**Mus musculus Rimkla N-acetylaspartylglutamate synthase A**

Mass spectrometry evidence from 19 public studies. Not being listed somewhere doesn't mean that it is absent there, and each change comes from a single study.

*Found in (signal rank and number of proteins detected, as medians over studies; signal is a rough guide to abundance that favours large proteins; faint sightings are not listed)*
* spinal cord — #1500 of 5400 (2 studies, 1100 to 1900)
* peripheral nerve — #1200 of 2900 (1 study)
* MII oocytes — #1600 of 5200 (2 studies, 1500 to 1800)
* late 1-cell embryo — #1700 of 5200 (2 studies, 1400 to 1900)
* late 2-cell embryo — #1900 of 5200 (2 studies, 1800 to 2100)
* sciatic nerve — #2200 of 6700 (4 studies, 1500 to 3000)
* dorsal root ganglion — #2400 of 7900 (3 studies, 1900 to 2500)
* oocytes — #2100 of 3600 (2 studies, 2000 to 2100)
* full-grown oocytes — #2200 of 3800 (2 studies)
* midbrain — #2600 of 5100 (1 study)
* retina — #4300 of 7500 (2 studies, 3900 to 4700)

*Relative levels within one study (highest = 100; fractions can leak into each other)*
* MII oocytes 100, late 1-cell embryo 92, late 2-cell embryo 81, 4-cell embryo 72, down to blastocyst 8
* sciatic nerve 100, dorsal root ganglion 68, dorsal spinal cord 40

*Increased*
* oxaliplatin (50 uM, 48 h) vs vehicle, in cultured dorsal root ganglion explants of adult wild-type mice: 1.5× (n=4)
* postnatal day 5 vs day 2, in oocytes isolated from mouse ovaries: quantified only in P5 (n=6)

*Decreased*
* 8-cell embryo vs 4-cell embryo, in mouse oocytes and preimplantation embryos: 1.6× (n=3)
* spared nerve injury vs sham, 14 days after surgery, in L3-5 dorsal root ganglia of 12-week-old male mice: 1.5× (n=5)
* 4F mini-oocytes (day 21) vs in vivo fully grown oocytes, in oocyte-like cells (mini-oocytes) induced in culture from mouse embryonic stem cells vs fully grown oocytes collected from ovaries of mice: 5.2× (n=3)
* 8F mini-oocytes (day 21) vs in vivo fully grown oocytes, in oocyte-like cells (mini-oocytes) induced in culture from mouse embryonic stem cells vs fully grown oocytes collected from ovaries of mice: 4.5× (n=3)
* spared nerve injury vs sham surgery, 14 days after, in sciatic nerve of 4-week-old female mice: 2.8× (n=5)
* spared nerve injury vs sham surgery, 14 days after, in sciatic nerve of 4-week-old male mice: 3.1× (n=6)

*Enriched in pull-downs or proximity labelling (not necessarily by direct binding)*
* Advillin-Cre TurboID vs Cre-negative control, both given biotin water, in streptavidin pull-downs from L3-L5 dorsal root ganglia of adult mice fed biotin water: 5× (n=8)

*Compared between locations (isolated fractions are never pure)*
* dorsal spinal cord vs dorsal root ganglia, in Mus musculus: 1.7× lower (n=6)